## Nuclear proteome of human SEM acute lymphoblastic leukemia cells (1 to 224 of 4929)

SEM is a human B-cell precursor acute lymphoblastic leukemia line that carries the MLL-AF4 fusion, a model for MLL-rearranged leukemia. The cells were grown in culture and lysed in a mild detergent buffer that releases the cytoplasm and leaves nuclei intact. The washed nuclei were then extracted with detergent and benzonase, which digests DNA and RNA, and the proteins were measured by label-free mass spectrometry.

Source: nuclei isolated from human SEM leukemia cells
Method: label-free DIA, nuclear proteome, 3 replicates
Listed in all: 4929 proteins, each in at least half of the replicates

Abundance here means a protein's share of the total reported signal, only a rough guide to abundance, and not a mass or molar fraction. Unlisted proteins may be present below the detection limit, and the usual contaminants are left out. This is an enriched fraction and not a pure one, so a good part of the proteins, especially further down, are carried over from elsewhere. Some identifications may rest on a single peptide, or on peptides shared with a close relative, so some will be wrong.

1. H4C16 [17%]
2. NCL – Nucleolin [1.7%, annotated in: nucleus and nucleolus]
3. HNRNPK – Heterogeneous nuclear ribonucleoprotein K [1.6%, annotated in: cytoplasm and nucleus]
4. HNRNPA3 – Heterogeneous nuclear ribonucleoprotein A3 [1.5%, annotated in: nucleus]
5. HMGB2 – High mobility group protein B2 [1.4%, annotated in: nucleus and chromosome]
6. HNRNPA2B1 – Heterogeneous nuclear ribonucleoproteins A2/B1 [1.2%, annotated in: nucleus and nucleoplasm]
7. TMPO [1.2%]
8. PRDX1 – Peroxiredoxin-1 [1.1%, annotated in: cytoplasm and melanosome]
9. HNRNPD – Heterogeneous nuclear ribonucleoprotein D0 [1%, annotated in: nucleus and cytoplasm]
10. HNRNPA1 – Heterogeneous nuclear ribonucleoprotein A1 [0.86%, annotated in: nucleus and cytoplasm]
11. NONO – Non-POU domain-containing octamer-binding protein [0.79%, annotated in: nucleus and nucleolus]
12. GAPDH – Glyceraldehyde-3-phosphate dehydrogenase [0.77%, annotated in: cytoplasm and cytosol]
13. SUB1 – Activated RNA polymerase II transcriptional coactivator p15 [0.73%, annotated in: nucleus]
14. HNRNPM – Heterogeneous nuclear ribonucleoprotein M [0.73%, annotated in: nucleus and nucleolus]
15. HNRNPU – Heterogeneous nuclear ribonucleoprotein U [0.66%, annotated in: nucleus and chromosome]
16. ILF3 – Interleukin enhancer-binding factor 3 [0.65%, annotated in: nucleus and nucleolus]
17. PARP1 – Poly [ADP-ribose] polymerase 1 [0.65%, annotated in: chromosome and nucleus]
18. HMGB1 – High mobility group protein B1 [0.61%, annotated in: nucleus and chromosome]
19. LMNB1 – Lamin-B1 [0.49%, annotated in: nucleus]
20. SFPQ – Splicing factor, proline- and glutamine-rich [0.48%, annotated in: nucleus and cytoplasm]
21. SRSF1 – Serine/arginine-rich splicing factor 1 [0.44%, annotated in: cytoplasm and nucleus]
22. HNRNPR – Heterogeneous nuclear ribonucleoprotein R [0.44%, annotated in: nucleus and microsome]
23. KHDRBS1 – KH domain-containing, RNA-binding, signal transduction-associated protein 1 [0.43%, annotated in: nucleus and cytoplasm]
24. DEK – Protein DEK [0.43%, annotated in: nucleus]
25. PTBP1 – Polypyrimidine tract-binding protein 1 [0.41%, annotated in: nucleus]
26. HNRNPAB – Heterogeneous nuclear ribonucleoprotein A/B [0.39%, annotated in: nucleus and cytoplasm]
27. SRSF3 – Serine/arginine-rich splicing factor 3 [0.36%, annotated in: nucleus and cytoplasm]
28. FUS – RNA-binding protein FUS [0.34%, annotated in: nucleus]
29. ANXA2 – Annexin A2 [0.33%, annotated in: secreted and extracellular space]
30. SNRPD3 – Small nuclear ribonucleoprotein Sm D3 [0.32%, annotated in: cytoplasm and cytosol]
31. HNRNPL – Heterogeneous nuclear ribonucleoprotein L [0.29%, annotated in: nucleus and nucleoplasm]
32. HSPA8 – Heat shock cognate 71 kDa protein [0.28%, annotated in: cytoplasm and melanosome]
33. DAZAP1 – DAZ-associated protein 1 [0.28%, annotated in: cytoplasm and nucleus]
34. EEF1G – Elongation factor 1-gamma [0.28%]
35. PPIB – Peptidyl-prolyl cis-trans isomerase B [0.28%, annotated in: virion and endoplasmic reticulum]
36. PRKDC – DNA-dependent protein kinase catalytic subunit [0.27%, annotated in: nucleus and nucleolus]
37. SNRPD2 – Small nuclear ribonucleoprotein Sm D2 [0.27%, annotated in: cytoplasm and cytosol]
38. SYNCRIP – Heterogeneous nuclear ribonucleoprotein Q [0.27%, annotated in: cytoplasm and microsome]
39. HNRNPC – Heterogeneous nuclear ribonucleoproteins C1/C2 [0.26%, annotated in: nucleus]
40. KHSRP – Far upstream element-binding protein 2 [0.26%, annotated in: nucleus and cytoplasm]
41. RBMX – RNA-binding motif protein, X chromosome [0.26%, annotated in: nucleus]
42. ELAVL1 – ELAV-like protein 1 [0.25%, annotated in: cytoplasm and nucleus]
43. MATR3 – Matrin-3 [0.25%, annotated in: nucleus]
44. DHX9 – ATP-dependent RNA helicase A [0.24%, annotated in: nucleus and nucleoplasm]
45. RBM14 – RNA-binding protein 14 [0.24%, annotated in: nucleus and nucleolus]
46. RCC2 – Protein RCC2 [0.24%, annotated in: nucleus and nucleolus]
47. ECPAS – Proteasome adapter and scaffold protein ECM29 [0.23%, annotated in: endoplasmic reticulum and endosome]
48. HNRNPDL – Heterogeneous nuclear ribonucleoprotein D-like [0.22%, annotated in: nucleus and cytoplasm]
49. H3-7 – Histone H3-7 [0.22%, annotated in: nucleus and chromosome]
50. RBM3 – RNA-binding protein 3 [0.22%, annotated in: nucleus and cytoplasm]
51. HNRNPH3 – Heterogeneous nuclear ribonucleoprotein H3 [0.22%, annotated in: nucleus]
52. YBX1 – Y-box-binding protein 1 [0.22%, annotated in: cytoplasm and nucleus]
53. ILF2 – Interleukin enhancer-binding factor 2 [0.21%, annotated in: nucleus and nucleolus]
54. XRCC6 – X-ray repair cross-complementing protein 6 [0.21%, annotated in: nucleus and chromosome]
55. NPM1 – Nucleophosmin [0.2%, annotated in: nucleus and nucleolus]
56. S100A4 – Protein S100-A4 [0.2%, annotated in: secreted and nucleus]
57. FUBP1 – Far upstream element-binding protein 1 [0.19%, annotated in: nucleus]
58. GTF2I – General transcription factor II-I [0.19%, annotated in: cytoplasm and nucleus]
59. SARNP – SAP domain-containing ribonucleoprotein [0.19%, annotated in: nucleus]
60. VDAC1 – Non-selective voltage-gated ion channel VDAC1 [0.18%, annotated in: mitochondrion and cell membrane]
61. PHB2 – Prohibitin-2 [0.18%, annotated in: mitochondrion and cytoplasm]
62. SNRPE – Small nuclear ribonucleoprotein E [0.18%, annotated in: cytoplasm and cytosol]
63. HNRNPH1 – Heterogeneous nuclear ribonucleoprotein H [0.18%, annotated in: nucleus and nucleoplasm]
64. PCBP2 – Poly(rC)-binding protein 2 [0.17%, annotated in: nucleus and cytoplasm]
65. SND1 – Staphylococcal nuclease domain-containing protein 1 [0.17%, annotated in: cytoplasm and nucleus]
66. SPCS1 – Signal peptidase complex subunit 1 [0.17%, annotated in: endoplasmic reticulum]
67. SUPT16H – FACT complex subunit SPT16 [0.17%, annotated in: nucleus and chromosome]
68. UHRF1 – E3 ubiquitin-protein ligase UHRF1 [0.17%, annotated in: nucleus]
69. TRIM28 – Transcription intermediary factor 1-beta [0.17%, annotated in: nucleus]
70. MCM2 – DNA replication licensing factor MCM2 [0.17%, annotated in: nucleus and chromosome]
71. APEX1 – DNA repair nuclease/redox regulator APEX1 [0.17%, annotated in: nucleus and nucleolus]
72. SNRPF – Small nuclear ribonucleoprotein F [0.17%, annotated in: cytoplasm and cytosol]
73. SNRNP70 – U1 small nuclear ribonucleoprotein 70 kDa [0.17%, annotated in: nucleus and nucleoplasm]
74. HMGB3 – High mobility group protein B3 [0.16%, annotated in: nucleus and chromosome]
75. MCM7 – DNA replication licensing factor MCM7 [0.16%, annotated in: nucleus and chromosome]
76. XRCC5 – X-ray repair cross-complementing protein 5 [0.16%, annotated in: nucleus and nucleolus]
77. LBR – Delta(14)-sterol reductase LBR [0.16%, annotated in: nucleus and endoplasmic reticulum]
78. HNRNPF – Heterogeneous nuclear ribonucleoprotein F [0.16%, annotated in: nucleus and nucleoplasm]
79. SSR1 – Translocon-associated protein subunit alpha [0.16%, annotated in: endoplasmic reticulum]
80. BUB3 – Mitotic checkpoint protein BUB3 [0.16%, annotated in: nucleus and chromosome]
81. VDAC2 – Non-selective voltage-gated ion channel VDAC2 [0.15%, annotated in: mitochondrion and membrane]
82. SF3B3 – Splicing factor 3B subunit 3 [0.15%, annotated in: nucleus]
83. RAVER1 – Ribonucleoprotein PTB-binding 1 [0.15%, annotated in: nucleus and cytoplasm]
84. ARPC5 – Actin-related protein 2/3 complex subunit 5 [0.15%, annotated in: cytoplasm and cytoskeleton]
85. COX5B – Cytochrome c oxidase subunit 5B, mitochondrial [0.15%, annotated in: mitochondrion]
86. DDX5 – Probable ATP-dependent RNA helicase DDX5 [0.14%, annotated in: nucleus and nucleolus]
87. MCTS1 – Malignant T-cell-amplified sequence 1 [0.14%, annotated in: cytoplasm]
88. COX4I1 – Cytochrome c oxidase subunit 4 isoform 1, mitochondrial [0.14%, annotated in: mitochondrion]
89. SRSF7 – Serine/arginine-rich splicing factor 7 [0.14%, annotated in: nucleus and cytoplasm]
90. TOP1 – DNA topoisomerase 1 [0.14%, annotated in: nucleus and nucleolus]
91. DDX17 – Probable ATP-dependent RNA helicase DDX17 [0.14%, annotated in: nucleus and nucleolus]
92. ZNF207 – BUB3-interacting and GLEBS motif-containing protein ZNF207 [0.14%, annotated in: nucleus and chromosome]
93. EIF4A1 – Eukaryotic initiation factor 4A-I [0.14%, annotated in: cytoplasm and perinuclear region]
94. SF3B2 – Splicing factor 3B subunit 2 [0.14%, annotated in: nucleus]
95. EEF2 – Elongation factor 2 [0.14%, annotated in: cytoplasm and nucleus]
96. ALYREF – THO complex subunit 4 [0.14%, annotated in: nucleus and cytoplasm]
97. U2AF2 – Splicing factor U2AF 65 kDa subunit [0.13%, annotated in: nucleus]
98. API5 – Apoptosis inhibitor 5 [0.13%, annotated in: nucleus and cytoplasm]
99. RPL22 – Large ribosomal subunit protein eL22 [0.13%, annotated in: cytoplasm]
100. IFI16 – Gamma-interferon-inducible protein 16 [0.13%, annotated in: nucleus and cytoplasm]
101. SF1 – Splicing factor 1 [0.13%, annotated in: nucleus]
102. SEPTIN9 – Septin-9 [0.13%, annotated in: cytoplasm and cytoskeleton]
103. PTPN6 – Tyrosine-protein phosphatase non-receptor type 6 [0.13%, annotated in: cytoplasm and nucleus]
104. PSPC1 – Paraspeckle component 1 [0.13%, annotated in: nucleus and nucleolus]
105. CBX3 – Chromobox protein homolog 3 [0.13%, annotated in: nucleus]
106. FLNA – Filamin-A [0.13%, annotated in: cytoplasm and cell cortex]
107. MACROH2A1 – Core histone macro-H2A.1 [0.12%, annotated in: nucleus and chromosome]
108. CPSF7 – Cleavage and polyadenylation specificity factor subunit 7 [0.12%, annotated in: nucleus and cytoplasm]
109. LRRC59 – Leucine-rich repeat-containing protein 59 [0.12%, annotated in: microsome membrane and endoplasmic reticulum]
110. NUDT21 – Cleavage and polyadenylation specificity factor subunit 5 [0.12%, annotated in: nucleus and cytoplasm]
111. MTA2 – Metastasis-associated protein MTA2 [0.12%, annotated in: nucleus]
112. HMGA1 – High mobility group protein HMG-I/HMG-Y [0.12%, annotated in: nucleus and chromosome]
113. IMMT – MICOS complex subunit MIC60 [0.12%, annotated in: mitochondrion]
114. RALY – RNA-binding protein Raly [0.12%, annotated in: nucleus]
115. SLC25A5 – ADP/ATP translocase 2 [0.12%, annotated in: mitochondrion and membrane]
116. SF3A1 – Splicing factor 3A subunit 1 [0.11%, annotated in: nucleus]
117. EIF4A3 – Eukaryotic initiation factor 4A-III [0.11%, annotated in: nucleus and cytoplasm]
118. NOLC1 – Nucleolar and coiled-body phosphoprotein 1 [0.11%, annotated in: nucleus and nucleolus]
119. ATP5F1B – ATP synthase F(1) complex subunit beta, mitochondrial [0.11%, annotated in: mitochondrion]
120. SMARCC1 – SWI/SNF complex subunit SMARCC1 [0.11%, annotated in: nucleus and cytoplasm]
121. ATP5F1A – ATP synthase F(1) complex subunit alpha, mitochondrial [0.11%, annotated in: mitochondrion and cell membrane]
122. MCM6 – DNA replication licensing factor MCM6 [0.11%, annotated in: nucleus and chromosome]
123. PSIP1 – PC4 and SFRS1-interacting protein [0.11%, annotated in: nucleus]
124. TARDBP – TAR DNA-binding protein 43 [0.11%, annotated in: nucleus and cytoplasm]
125. SMARCE1 – SWI/SNF-related matrix-associated actin-dependent regulator of chromatin subfamily E member 1 [0.11%, annotated in: nucleus]
126. MGST2 – Microsomal glutathione S-transferase 2 [0.11%, annotated in: endoplasmic reticulum and microsome membrane]
127. PA2G4 – Proliferation-associated protein 2G4 [0.11%, annotated in: cytoplasm and nucleus]
128. SF3B1 – Splicing factor 3B subunit 1 [0.11%, annotated in: nucleus]
129. LMNB2 – Lamin-B2 [0.11%, annotated in: nucleus]
130. RAN – GTP-binding nuclear protein Ran [0.11%, annotated in: nucleus and cytoplasm]
131. HNRNPA0 – Heterogeneous nuclear ribonucleoprotein A0 [0.1%, annotated in: nucleus]
132. CORO1A – Coronin-1A [0.1%, annotated in: cytoplasm and cytoskeleton]
133. SNRPA – U1 small nuclear ribonucleoprotein A [0.1%, annotated in: nucleus]
134. TECR – Very-long-chain enoyl-CoA reductase [0.1%, annotated in: endoplasmic reticulum]
135. RAD21 – Double-strand-break repair protein rad21 homolog [0.1%, annotated in: nucleus and chromosome]
136. PRPF8 – Pre-mRNA-processing-splicing factor 8 [0.1%, annotated in: nucleus]
137. SRSF6 – Serine/arginine-rich splicing factor 6 [0.1%, annotated in: nucleus]
138. SMC3 – Structural maintenance of chromosomes protein 3 [0.1%, annotated in: nucleus and chromosome]
139. HDAC1 – Histone deacetylase 1 [0.1%, annotated in: nucleus]
140. DNMT1 – DNA (cytosine-5)-methyltransferase 1 [0.1%, annotated in: nucleus]
141. SMC1A – Structural maintenance of chromosomes protein 1A [0.099%, annotated in: nucleus and chromosome]
142. RBM10 [0.099%]
143. MCM5 – DNA replication licensing factor MCM5 [0.098%, annotated in: nucleus and chromosome]
144. HCFC1 – Host cell factor 1 [0.097%, annotated in: cytoplasm and nucleus]
145. ALDOA – Fructose-bisphosphate aldolase A [0.097%, annotated in: cytoplasm and myofibril]
146. S100A11 – Protein S100-A11 [0.096%, annotated in: cytoplasm and nucleus]
147. VDAC3 – Non-selective voltage-gated ion channel VDAC3 [0.094%, annotated in: mitochondrion and membrane]
148. MCM3 – DNA replication licensing factor MCM3 [0.093%, annotated in: nucleus and chromosome]
149. EEF1D – Elongation factor 1-delta [0.093%, annotated in: nucleus]
150. TRA2B – Transformer-2 protein homolog beta [0.092%, annotated in: nucleus]
151. SRP14 – Signal recognition particle 14 kDa protein [0.092%, annotated in: cytoplasm]
152. TCOF1 – Treacle protein [0.092%, annotated in: nucleus and nucleolus]
153. COX6C – Cytochrome c oxidase subunit 6C [0.091%, annotated in: mitochondrion]
154. RAB33B – Ras-related protein Rab-33B [0.09%, annotated in: Golgi and preautophagosomal structure membrane]
155. SATB1 – DNA-binding protein SATB1 [0.09%, annotated in: nucleus and pml body]
156. SNRPA1 – U2 small nuclear ribonucleoprotein A' [0.09%, annotated in: nucleus]
157. FERMT3 – Fermitin family homolog 3 [0.088%, annotated in: cell projection and podosome]
158. TFAM – Transcription factor A, mitochondrial [0.088%, annotated in: mitochondrion]
159. HNRNPUL2 – Heterogeneous nuclear ribonucleoprotein U-like protein 2 [0.088%, annotated in: nucleus]
160. SMARCD2 – SWI/SNF-related matrix-associated actin-dependent regulator of chromatin subfamily D member 2 [0.087%, annotated in: nucleus]
161. CPSF6 – Cleavage and polyadenylation specificity factor subunit 6 [0.087%, annotated in: nucleus and nucleoplasm]
162. EZR – Ezrin [0.086%, annotated in: apical cell membrane and cell projection]
163. H1-5 – Histone H1.5 [0.086%, annotated in: nucleus and chromosome]
164. ADAR – Double-stranded RNA-specific adenosine deaminase [0.086%, annotated in: cytoplasm and nucleus]
165. ACTR3 – Actin-related protein 3 [0.085%, annotated in: cytoplasm and cytoskeleton]
166. RECQL – ATP-dependent DNA helicase Q1 [0.085%, annotated in: nucleus]
167. NDUFS1 – NADH-ubiquinone oxidoreductase 75 kDa subunit, mitochondrial [0.085%, annotated in: mitochondrion]
168. RPN2 – Dolichyl-diphosphooligosaccharide--protein glycosyltransferase subunit 2 [0.085%, annotated in: endoplasmic reticulum]
169. SRSF9 – Serine/arginine-rich splicing factor 9 [0.084%, annotated in: nucleus]
170. SNRPD1 – Small nuclear ribonucleoprotein Sm D1 [0.083%, annotated in: cytoplasm and cytosol]
171. UQCRC2 – Cytochrome b-c1 complex subunit 2, mitochondrial [0.083%, annotated in: mitochondrion]
172. DHX15 – ATP-dependent RNA helicase DHX15 [0.083%, annotated in: nucleus and nucleolus]
173. ARPC2 – Actin-related protein 2/3 complex subunit 2 [0.083%, annotated in: cytoplasm and cytoskeleton]
174. SEPTIN7 – Septin-7 [0.082%, annotated in: cytoplasm and chromosome]
175. DDOST – Dolichyl-diphosphooligosaccharide--protein glycosyltransferase 48 kDa subunit [0.081%, annotated in: endoplasmic reticulum]
176. EWSR1 – RNA-binding protein EWS [0.081%, annotated in: nucleus and cytoplasm]
177. VRK1 – Serine/threonine-protein kinase VRK1 [0.08%, annotated in: nucleus and cytoplasm]
178. PRPF19 – Pre-mRNA-processing factor 19 [0.08%, annotated in: nucleus and nucleoplasm]
179. RUVBL1 – RuvB-like 1 [0.08%, annotated in: nucleus and nucleoplasm]
180. YWHAE – 14-3-3 protein epsilon [0.08%, annotated in: nucleus and cytoplasm]
181. CBX1 – Chromobox protein homolog 1 [0.08%, annotated in: nucleus]
182. CHD4 – Chromodomain-helicase-DNA-binding protein 4 [0.079%, annotated in: nucleus and cytoplasm]
183. RUNX1 – Runt-related transcription factor 1 [0.078%, annotated in: nucleus]
184. HK2 – Hexokinase-2 [0.078%, annotated in: mitochondrion and cytoplasm]
185. UQCRC1 – Cytochrome b-c1 complex subunit 1, mitochondrial [0.078%, annotated in: mitochondrion]
186. ACTR2 – Actin-related protein 2 [0.077%, annotated in: cytoplasm and cytoskeleton]
187. DNM2 – Dynamin-2 [0.077%, annotated in: cytoplasm and cytoskeleton]
188. MSH2 – DNA mismatch repair protein Msh2 [0.077%, annotated in: nucleus and chromosome]
189. SLC25A3 – Solute carrier family 25 member 3 [0.077%, annotated in: mitochondrion]
190. PCBP1 – Poly(rC)-binding protein 1 [0.077%, annotated in: nucleus and cytoplasm]
191. RPN1 – Dolichyl-diphosphooligosaccharide--protein glycosyltransferase subunit 1 [0.077%, annotated in: endoplasmic reticulum and melanosome]
192. CIRBP – Cold-inducible RNA-binding protein [0.076%, annotated in: nucleus and nucleoplasm]
193. ERH – Enhancer of rudimentary homolog [0.076%, annotated in: nucleus]
194. SNRNP200 – U5 small nuclear ribonucleoprotein 200 kDa helicase [0.076%, annotated in: nucleus]
195. S100A10 – Protein S100-A10 [0.076%]
196. SERBP1 – SERPINE1 mRNA-binding protein 1 [0.076%, annotated in: cytoplasm and nucleus]
197. FUBP3 – Far upstream element-binding protein 3 [0.075%, annotated in: nucleus]
198. VAPA – Vesicle-associated membrane protein-associated protein A [0.075%, annotated in: endoplasmic reticulum and cell membrane]
199. NDUFS3 – NADH dehydrogenase [ubiquinone] iron-sulfur protein 3, mitochondrial [0.074%, annotated in: mitochondrion]
200. SF3A2 – Splicing factor 3A subunit 2 [0.073%, annotated in: nucleus]
201. UBE2I – SUMO-conjugating enzyme UBC9 [0.073%, annotated in: nucleus and cytoplasm]
202. SLC25A6 – ADP/ATP translocase 3 [0.073%, annotated in: mitochondrion and membrane]
203. PRPF6 – Pre-mRNA-processing factor 6 [0.072%, annotated in: nucleus and nucleoplasm]
204. MSH6 – DNA mismatch repair protein Msh6 [0.072%, annotated in: nucleus and chromosome]
205. PDS5A – Sister chromatid cohesion protein PDS5 homolog A [0.072%, annotated in: nucleus]
206. HDAC2 – Histone deacetylase 2 [0.072%, annotated in: nucleus and cytoplasm]
207. MTHFD1 – C-1-tetrahydrofolate synthase, cytoplasmic [0.071%, annotated in: cytoplasm]
208. SELENOH – Selenoprotein H [0.07%]
209. ALDH18A1 – Delta-1-pyrroline-5-carboxylate synthase [0.069%, annotated in: mitochondrion]
210. CYCS – Cytochrome c [0.069%, annotated in: mitochondrion]
211. DDX42 – ATP-dependent RNA helicase DDX42 [0.069%, annotated in: cytoplasm and nucleus]
212. EIF5A – Eukaryotic translation initiation factor 5A-1 [0.068%, annotated in: cytoplasm and nucleus]
213. TIMM13 – Mitochondrial import inner membrane translocase subunit Tim13 [0.068%, annotated in: mitochondrion]
214. SAFB – Scaffold attachment factor B1 [0.068%, annotated in: nucleus]
215. VARS1 – Valine--tRNA ligase [0.068%]
216. DDX6 – Probable ATP-dependent RNA helicase DDX6 [0.067%, annotated in: cytoplasm and p-body]
217. EIF4G1 – Eukaryotic translation initiation factor 4 gamma 1 [0.067%, annotated in: cytoplasm and nucleus]
218. SMARCB1 – SWI/SNF-related matrix-associated actin-dependent regulator of chromatin subfamily B member 1 [0.067%, annotated in: nucleus]
219. LRPPRC – Leucine-rich PPR motif-containing protein, mitochondrial [0.067%, annotated in: mitochondrion and nucleus]
220. IQGAP1 – Ras GTPase-activating-like protein IQGAP1 [0.067%, annotated in: cell membrane and nucleus]
221. STOML2 – Stomatin-like protein 2, mitochondrial [0.066%, annotated in: cell membrane and mitochondrion]
222. ARPC1B – Actin-related protein 2/3 complex subunit 1B [0.065%, annotated in: cytoplasm and cytoskeleton]
223. PDS5B – Sister chromatid cohesion protein PDS5 homolog B [0.065%, annotated in: nucleus]
224. HARS2 – Histidine--tRNA ligase, mitochondrial [0.065%, annotated in: mitochondrion]

Histone H4 dominates, followed by hnRNPs, HMGB1 and HMGB2, lamin B1 and the splicing factors SFPQ and NONO, which is typical of a nuclear fraction. GAPDH, PRDX1 and annexin A2 rank fairly high, so the fraction carries some cytoplasmic material.